**ITM2B, Integral membrane protein 2, Equus caballus**

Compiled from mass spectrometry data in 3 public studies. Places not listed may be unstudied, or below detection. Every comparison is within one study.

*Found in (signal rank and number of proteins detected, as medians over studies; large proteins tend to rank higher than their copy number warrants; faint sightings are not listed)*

* superficial digital flexor tendon | no. 1700 of 4600 (1 study)
* deep digital flexor tendon | no. 1800 of 3900 (1 study)
* myofibroblasts | no. 1800 of 3200 (1 study)
* common digital extensor tendon | no. 2500 of 3800 (1 study)
* right atrium | no. 3100 of 4800 (1 study)

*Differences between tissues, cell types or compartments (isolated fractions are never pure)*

* Equus caballus; superficial digital flexor tendon vs common digital extensor tendon: 1.7× higher (n=19)